Title: ICL1, Isocitrate lyase, Emiliania huxleyi

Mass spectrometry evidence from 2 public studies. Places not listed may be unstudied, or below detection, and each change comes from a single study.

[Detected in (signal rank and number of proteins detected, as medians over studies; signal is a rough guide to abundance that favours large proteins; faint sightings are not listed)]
• cultured cells: #560 of 2300 (2 studies, 160 to 950)

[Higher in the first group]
• 100 nM HHQ vs DMSO control, in Emiliania huxleyi cultures: 2.5-fold (n=4)
• 100 ng/ml HHQ vs DMSO vehicle control, in axenic Emiliania huxleyi CCMP2090 cultures: 3.2-fold (n=4)